**Abcd1, ATP-binding cassette sub-family D member 1, Mus musculus**

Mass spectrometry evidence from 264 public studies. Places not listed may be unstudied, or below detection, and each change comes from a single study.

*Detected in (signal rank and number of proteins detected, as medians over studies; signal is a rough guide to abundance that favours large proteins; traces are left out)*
• intestinal villus [no. 430 of 1000 (1 study)]
• blood myeloid cells [no. 1300 of 6000 (1 study)]
• colon epithelium (Mus musculus with Citrobacter rodentium) [no. 1400 of 6300 (1 study)]
• liver-recruited macrophages [no. 1200 of 4600 (1 study)]
• spinal cord macrophages [no. 1800 of 8400 (1 study)]
• naive CD4+ T cells [no. 1300 of 4200 (2 studies, 1200 to 1400)]
• macrophages [no. 1600 of 5500 (2 studies, 1300 to 1900)]
• bone marrow monocytes [no. 1400 of 4100 (1 study)]
• bone marrow neutrophils [no. 1400 of 4000 (3 studies, 1300 to 2000)]
• preosteoclasts [no. 1700 of 5600 (1 study)]
• peritoneal mast cells [no. 1600 of 4700 (1 study)]
• J774A.1 cells [no. 1800 of 5900 (1 study)]
• bone marrow-derived dendritic cells [no. 1300 of 2900 (2 studies, 1200 to 1400)]
• bone marrow-derived macrophages [no. 1900 of 6100 (9 studies, middle half 1600 to 2000)]
• N9 microglia [no. 1900 of 6300 (1 study)]
• RAW264.7 cells [no. 1800 of 5300 (3 studies, 1500 to 1900)]
• Hoxb8-derived macrophages [no. 1700 of 5100 (2 studies, 1200 to 2300)]
• splenic red pulp macrophages [no. 2000 of 6400 (1 study)]
• bone marrow-derived dendritic cells (Mus musculus with Murine coronavirus) [no. 1200 of 2600 (1 study)]
• fetal liver HSPCs [no. 1500 of 3300 (1 study)]
• spleen B cells [no. 2100 of 5900 (2 studies, 1700 to 2400)]
• colon epithelial cells [no. 2400 of 7300 (2 studies, 2100 to 2700)]
• hematopoietic progenitor cells [no. 2300 of 6600 (1 study)]
• AML cells [no. 2100 of 5600 (1 study)]
• bone marrow pro/pre-B cells [no. 1800 of 4200 (1 study)]
• lung neutrophils [no. 1900 of 4200 (1 study)]
• tendon [no. 1400 of 2300 (1 study)]
• lineage-negative bone marrow cells [no. 1800 of 4000 (1 study)]
• Th17 cells [no. 2300 of 6000 (1 study)]
• spleen [no. 2600 of 7500 (9 studies, middle half 2500 to 3400)]
• cortical astrocytes [no. 2400 of 6500 (1 study)]
• gonadal white adipocytes [no. 2600 of 7600 (1 study)]
• heart left ventricle [no. 2100 of 5100 (2 studies, 1600 to 2700)]
• small intestine epithelium [no. 2000 of 4200 (2 studies, 1500 to 2400)]
• B cells [no. 2300 of 6000 (3 studies, 2000 to 3000)]
• blood progenitor cells [no. 2700 of 8300 (1 study)]
• activated B cells [no. 2700 of 7800 (2 studies, 1900 to 3500)]
• skeletal muscle [no. 1900 of 3800 (3 studies, 1100 to 3600)]
• cardiomyocytes [no. 2400 of 5800 (2 studies, 2300 to 2400)]
• MutuDC cells [no. 2500 of 6400 (1 study)]
• synovial fluid cells [no. 1800 of 3100 (1 study)]
• peritoneal macrophages [no. 2600 of 6800 (1 study)]
• NSC-34 cells [no. 2500 of 6300 (1 study)]
• MIN6 cells [no. 2900 of 8300 (1 study)]
• intestine [no. 2800 of 7600 (3 studies, 2200 to 4200)]
• diaphragm [no. 2500 of 6100 (1 study)]
• alveolar macrophages [no. 2000 of 4000 (1 study)]
• jejunum [no. 2800 of 7600 (2 studies, 2500 to 3100)]
• soleus muscle [no. 2300 of 5000 (3 studies, 2200 to 2900)]
• natural killer cells [no. 2200 of 4600 (2 studies, 2100 to 2300)]
• osteoclasts [no. 1900 of 3400 (1 study)]
• left atrium [no. 2400 of 5300 (2 studies, 2200 to 2700)]
• left ventricle [no. 2400 of 4900 (4 studies, 1900 to 2600)]
• muscle-tendon junction [no. 2000 of 3400 (1 study)]
• visceral adipose tissue [no. 3200 of 8700 (1 study)]
• subcutaneous adipose tissue [no. 3200 of 8700 (1 study)]
• Th2 cells [no. 2900 of 7100 (1 study)]
• hepatocytes [no. 2900 of 7100 (2 studies, 2400 to 3400)]
• adipose tissue [no. 2800 of 6500 (1 study)]
• right ventricle [no. 2400 of 4900 (3 studies, 1900 to 2500)]
• microglia [no. 2700 of 6100 (8 studies, middle half 2200 to 3200)]
• thoracic aorta [no. 3100 of 7900 (1 study)]
• immortalized bone marrow-derived macrophages [no. 2500 of 5100 (3 studies, 2300 to 3000)]
• thymus [no. 3100 of 7900 (2 studies, 2700 to 3500)]
• activated CD4+ T cells [no. 2400 of 4600 (2 studies, 1600 to 3100)]
• right atrium [no. 2600 of 5500 (2 studies, 2200 to 3000)]
• hepatoma cells [no. 3200 of 8600 (1 study)]
• Hoxb8-derived neutrophils [no. 2200 of 3900 (1 study)]
• peritoneal exudate cells [no. 2400 of 4700 (1 study)]
• colon [no. 3200 of 8200 (4 studies, 1500 to 5500)]
• marginal zone B cells [no. 2500 of 4900 (1 study)]
• splenic marginal zone B cells [no. 2500 of 4900 (1 study)]
• calvaria [no. 2400 of 4600 (1 study)]
• brown adipose tissue [no. 2800 of 5600 (6 studies, 920 to 3200)]
• fibroblasts [no. 3300 of 7900 (1 study)]
• small intestine [no. 2800 of 6000 (2 studies, 2600 to 3100)]
• heart [no. 2600 of 4800 (13 studies, middle half 2200 to 2800)]
• MH22a cells [no. 2900 of 6300 (1 study)]
• intestinal epithelial cells [no. 3200 of 7300 (1 study)]
• cultured microglia [no. 3100 of 7000 (1 study)]
• lung [no. 3100 of 6600 (11 studies, middle half 2600 to 3400)]
• IMG microglial cells [no. 3300 of 7700 (2 studies, 3100 to 3600)]
• liver [no. 2900 of 5800 (38 studies, middle half 2500 to 3400)]
• ileum [no. 3000 of 6100 (1 study)]
• bone marrow inflammatory monocytes [no. 3200 of 6700 (1 study)]
• bone marrow [no. 3400 of 7600 (2 studies, 3200 to 3500)]
• E0771 cells [no. 3100 of 6000 (1 study)]
• astrocytes [no. 3200 of 6400 (2 studies, 2100 to 4400)]
• tenocytes [no. 3200 of 6200 (1 study)]
• BV-2 cells [no. 3400 of 7100 (2 studies, 2700 to 4200)]
• CD8+ T cells [no. 3300 of 6700 (5 studies, 2400 to 4200)]
• alveolar type 2 cells [no. 2500 of 3700 (1 study)]
• forearm bone [no. 3300 of 6400 (1 study)]
• Hoxb8 progenitor cells [no. 2800 of 4800 (1 study)]
• CD4+ T cells [no. 3500 of 7100 (6 studies, 2300 to 4400)]
• round spermatids [no. 3300 of 6100 (2 studies, 2600 to 3900)]
• T cells [no. 3500 of 6800 (2 studies, 3300 to 3700)]
• glomeruli [no. 4200 of 9700 (1 study)]
• cytotoxic T cells [no. 3400 of 6600 (5 studies, 3200 to 3900)]
• circle of Willis [no. 2700 of 4000 (1 study)]
• pelvis [no. 3300 of 6100 (1 study)]
• kidney [no. 3500 of 6600 (8 studies, middle half 3300 to 3700)]
• brain endothelial cells [no. 3700 of 7200 (1 study)]
• GT1-7 cells [no. 2800 of 4200 (1 study)]
• kidney tubules [no. 3400 of 6100 (2 studies, 3200 to 3600)]
• pericytes [no. 3100 of 5000 (1 study)]
• mini-oocytes [no. 3500 of 6000 (1 study)]
• hypothalamus [no. 3500 of 6000 (1 study)]
• spinal cord stem cell cultures [no. 3200 of 4900 (1 study)]
• sciatic nerve [no. 3800 of 7100 (2 studies)]
• femur [no. 3600 of 6200 (1 study)]
• hippocampal neurons [no. 4100 of 8000 (1 study)]
• leukemia stem cells [no. 3600 of 6100 (2 studies, 2100 to 5000)]
• cancer-associated fibroblasts [no. 3400 of 5500 (1 study)]
• C2C12 cells [no. 4000 of 7200 (1 study)]
• BMA3.1A7 cells [no. 3500 of 5500 (1 study)]
• immortalized macrophages [no. 3300 of 4900 (1 study)]
• dorsal root ganglion [no. 4500 of 8800 (2 studies, 4400 to 4600)]
• forebrain [no. 4200 of 7600 (1 study)]
• mast cells [no. 4000 of 6600 (1 study)]
• liver sinusoidal endothelial cells [no. 4000 of 6500 (1 study)]
• γδT17 cells [no. 4000 of 6100 (1 study)]
• testis [no. 4300 of 7200 (4 studies, 3300 to 5500)]
• distal colon [no. 3900 of 6000 (1 study)]
• lung fibroblasts [no. 4300 of 7100 (1 study)]
• kidney glomerulus [no. 4800 of 8800 (1 study)]
• primary myoblasts [no. 4000 of 6000 (1 study)]
• ovary [no. 4400 of 6900 (2 studies, 3500 to 5200)]
• embryonic fibroblasts [no. 4600 of 7600 (6 studies, 3600 to 5800)]
• hippocampus [no. 4300 of 6600 (2 studies, 3700 to 4900)]
• lymph node T cells [no. 4500 of 7000 (1 study)]
• proximal colon [no. 4100 of 5900 (1 study)]
• subcutaneous white adipose tissue [no. 4200 of 6100 (1 study)]
• gonadal adipose tissue [no. 4400 of 6400 (1 study)]
• pancreatic islets [no. 5100 of 8500 (2 studies, 4400 to 5800)]
• spermatocytes [no. 4700 of 7000 (1 study)]
• brain [no. 5500 of 9200 (2 studies, 5200 to 5700)]
• B16-F10 cells [no. 4900 of 7400 (1 study)]
• ML-1 cells [no. 4900 of 7000 (1 study)]
• large intestine [no. 5000 of 7300 (1 study)]
• spermatogonia [no. 5000 of 7300 (1 study)]
• striatum [no. 5300 of 7800 (1 study)]
• primary neurons [no. 6400 of 9200 (1 study)]

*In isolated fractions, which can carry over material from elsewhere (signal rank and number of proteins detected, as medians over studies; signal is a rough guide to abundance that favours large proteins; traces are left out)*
• intestine, integral membranes [no. 95 of 1900 (1 study)]
• bone marrow, membranes [no. 700 of 8500 (1 study)]
• J774 macrophages, light membranes [no. 480 of 3100 (1 study)]
• spleen, integral membranes [no. 430 of 2200 (1 study)]
• lung, integral membranes [no. 500 of 2200 (1 study)]
• splenic dendritic cells, intracellular compartment [no. 420 of 1500 (1 study)]
• heart, membranes [no. 1500 of 4900 (1 study)]

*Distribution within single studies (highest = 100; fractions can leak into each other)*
• liver 100, kidney 80, brain 36

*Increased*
• mTOR inhibitor (5 days) vs normal E4.5 [single pre-implantation mouse embryos]: 4x (n=4)
• Mtch2 siRNA knockdown vs control siRNA [mitochondria isolated from immortalized mouse brown adipocytes differentiated in culture]: 1.6x (n=4)
• Emc3 knockout vs floxed control [brown adipose tissue of mice]: 2.5x (n=3)
• DSS colitis day 10 vs healthy [decellularized extracellular matrix of colon from mice]: 2x (n=5)
• CRM12 C. rodentium-attached cells (6 dpi) vs uninfected [EpCAM+ colonic epithelial cells sorted from distal colon of C57BL/6 mice]: 1.4x (n=3)
• Ctu1 knockout vs control, both with 50 nM rapamycin [mouse EPP2 pancreatic cancer cells with doxycycline-induced Cas9]: 1.8x (n=5)
• Elp3 knockout vs control, both with 50 nM rapamycin [mouse EPP2 pancreatic cancer cells with doxycycline-induced Cas9]: 1.9x (n=5)
• 50 nM rapamycin (40 h) vs DMSO in Ctu1 knockout cells [mouse EPP2 pancreatic cancer cells with doxycycline-induced Cas9]: 1.7x (n=5)
• 50 nM rapamycin (40 h) vs DMSO in Elp3 knockout cells [mouse EPP2 pancreatic cancer cells with doxycycline-induced Cas9]: 2.6x (n=5)
• muscle-specific Taz knockout vs wild type, both on high-fat control diet [gastrocnemius muscle of adult male mice]: 1.5x (n=5)
• wild-type Citrobacter rodentium infection vs uninfected [intestinal epithelial cells isolated from the colon of mice]: 1.5x (n=2)
• hymeglusin vs untreated control [mouse small intestinal organoids grown in culture]: 2.8x (n=3)
• differentiated (Wnt inhibition, IWP-2) vs crypt-like (Wnt stimulation, CHIR99021) [mini-gut organoids grown in Matrigel from mouse Lgr5+ intestinal stem cells]: quantified only in Differentiated (n=3)
• Slc6a6 (TauT) knockout vs wild type [Lin-negative leukemia stem cells sorted from spleens of leukemic mice]: 1.8x (n=5)
• high-fat diet vs normal chow, wild type [liver of mice]: 13x (n=5)
• Keap1 knockdown vs wild type [mitochondria-enriched fractions from liver of adult female Skh-1 hairless mice]: 3.5x (n=3)
• high-fat diet vs chow diet, both vehicle-treated [liver tissue of adult male C57BL/6N mice on a high-fat diet vs liver tissue of adult male C57BL/6N mice on a chow diet]: 1.7x (n=3)
• 4 weeks vs 1 week of age [liver of C57BL/6J mice]: 1.7x (n=10)
• hepatocyte-specific Atg7 knockout vs control [cytoplasmic fraction of livers from 3-month-old C57BL/6 mice]: 1.8x
• hepatocyte Atg7 knockout with p62 S351A vs control [cytoplasmic fraction of livers from 3-month-old C57BL/6 mice]: 2x
• fast food-mimicking diet vs low-fat diet, both at 22 °C for 16 weeks [liver of adult male mice]: 1.6x (n=6)
• high-fat diet vs low-fat diet [liver of mice]: 1.9x (n=5)
• high-fat diet vs normal chow diet [liver of mice]: 1.7x (n=8)
• postnatal day 5 vs day 2 [oocytes isolated from mouse ovaries]: 3.2x (n=6)
• beta-cell Vps41 knockout vs floxed control [pancreatic islets of female mice]: 2.8x (n=3)
• round spermatids vs late diplotene spermatocytes [sorted male germ cells from mouse testis]: 2.1x (n=3)
• imiquimod with vehicle gel vs vehicle gel only [back skin of adult mice]: 1.5x (n=6)
• dietary restriction vs ad libitum feeding [small intestinal crypts of young mice]: 1.7x (n=4)
• zygotene vs leptotene spermatocytes [sorted male germ cells from mouse testis]: 2.8x (n=3)
• 4 weeks vs 1 week of age [spleen of C57BL/6J mice]: 1.6x (n=10)

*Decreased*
• LPS + IL-4 stimulation vs naive [primary B cells from mouse lymph nodes, activated in culture]: 2x (n=3)
• activated vs naive [primary B cells from mouse lymph nodes]: 4.4x (n=3)
• anti-CD40 (40 h) vs naive [B cells purified from lymph nodes of adult C57BL/6 mice]: 2.3x (n=3)
• anti-IgM (40 h) vs naive [B cells purified from lymph nodes of adult C57BL/6 mice]: 5.7x (n=3)
• anti-IgM + anti-CD40 (40 h) vs naive [B cells purified from lymph nodes of adult C57BL/6 mice]: 9x (n=3)
• anti-IgM + anti-CD40 + IL-4 (40 h) vs naive [B cells purified from lymph nodes of adult C57BL/6 mice]: 12x (n=3)
• anti-IgM + IL-4 (40 h) vs naive [B cells purified from lymph nodes of adult C57BL/6 mice]: 4.9x (n=3)
• FOXO inhibitor vs none, both under mTOR inhibitor for 5 days [single pre-implantation mouse embryos]: 1.7x (n=4)
• Wnt5a/Wnt5b double knockout vs wild type, both given DSS [blood neutrophils from adult mice with DSS-induced colitis]: 1.6x (n=3)
• CD3/CD28 activation for 24 h vs non-stimulated, empty vector [primary CD4+ T cells from mice transduced with an empty vector]: 1.8x (n=4)
• CD3/CD28 activation for 48 h vs non-stimulated, empty vector [primary CD4+ T cells from mice transduced with an empty vector]: 2.1x (n=4)
• Ant2 knockout vs wild type [CD8 T cells from spleen of mice]: quantified only in Wild type (n=5)
• CD3/CD28 stimulation for 48 h vs not stimulated, Foxk1 knockout [CD8+ T cells from wild-type mice]: 2x (n=4)
• Usp30 knockout vs wild type, IL-2 maintained [in vitro activated cytotoxic T lymphocytes from mouse, maintained in IL-2]: 2.7x (n=4)
• Usp30 knockout vs wild type, both restimulated with anti-CD3 for 4.5 h [in vitro activated cytotoxic T lymphocytes from mouse, maintained in IL-2]: 2.5x (n=4)
• Usp30 knockout vs wild type, both restimulated with anti-CD3 for 4.5 h plus cycloheximide [in vitro activated cytotoxic T lymphocytes from mouse, maintained in IL-2]: 3.1x (n=4)
• 48 h of epiblast-like cell induction vs untreated [mouse embryonic stem cells (E14TG2a) differentiated towards epiblast-like cells]: quantified only in 0 min (n=4)
• XO vs XX wild type [female 1.8 XX mouse embryonic stem cells]: quantified only in XX wild type (n=6)
• catalytic-mutant LSD1 (A540E/K662A) rescue vs Lsd1 knockout [mouse CCE embryonic stem cells]: 1.5x (n=4)
• Kdm5b knockout pool vs wild type, both with LPS for 24 h [immortalized adult-derived mouse microglial (IMG) cells]: 1.5x (n=3)
• extracellular Kdo2-lipid A (1 ng/mL, 24 h) vs untreated [immortalized bone-marrow-derived macrophages from mice]: 1.8x (n=3)
• DEN-induced tumor vs saline-treated liver [mitochondria isolated from liver of adult C3H/HeJ mice]: 2.2x (n=8)
• DEN-induced tumor vs nontumor tissue of DEN-treated mice [mitochondria isolated from liver of adult C3H/HeJ mice]: 1.6x (n=9)
• hepatocyte Tsc1 knockout with RagA GTP vs wild type [livers of adult female mice after 24 h fasting]: 1.3x (n=4)
• liver-specific Lonp1 knockout vs wild type [liver of mice]: 3.1x (n=3)
• IgE and IL-4 vs untreated [cultured primary mouse mast cells]: 1.6x (n=4)
• IFN-γ and LPS (24 h) vs untreated [mouse RAW264.7 macrophage cell line]: 2.1x (n=3, technical repeats)

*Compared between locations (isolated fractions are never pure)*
• crypt region (Paneth cell-enriched) vs villi [laser-capture microdissected regions of mouse small intestine]: 6.7x lower (n=3)
• kidney vs brain [Mus musculus]: 2.2x higher (n=2)
• Lgr5-high cells vs Lgr5-low cells [Mus musculus]: 2.1x lower (n=12)
• liver vs brain [Mus musculus]: 2.8x higher (n=2)
• sorted mast cells vs total peritoneal exudate cells [Mus musculus]: 2.9x higher (n=6)
• thymus vs spleen [Mus musculus]: 1.8x lower (n=3)